Cer 17:1;O2/30:0

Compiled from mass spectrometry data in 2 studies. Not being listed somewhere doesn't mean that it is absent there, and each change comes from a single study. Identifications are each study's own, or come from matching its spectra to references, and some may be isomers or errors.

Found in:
- ear skin (Mus musculus)  2 studies

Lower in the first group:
- Spade vs wild type at 8 weeks — ear skin of mice at 8 weeks of age — 1.7-fold (n=4)
- Spade vs wild type at 10 weeks — ear skin of mice at 10 weeks of age — 2.3-fold (n=3)